== cprA (NADPH--cytochrome P450 reductase) in Chaetomium thermophilum ==

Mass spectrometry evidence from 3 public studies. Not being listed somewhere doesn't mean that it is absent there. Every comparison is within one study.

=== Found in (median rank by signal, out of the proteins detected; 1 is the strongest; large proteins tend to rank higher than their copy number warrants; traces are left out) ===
• mycelium; rank 350 of 3700 (1 study)
• cultured cells; rank 1200 of 5000 (1 study)

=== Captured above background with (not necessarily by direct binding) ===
• ribosome-pellet fraction of anti-FLAG pull-downs from Chaetomium thermophilum membranes; SND3-TwinStrep/CCDC47-FLAG pull-down vs wild-type control pull-down, both in the ribosome-pellet fraction: quantified only in SND3/CCDC47 pellet (n=4)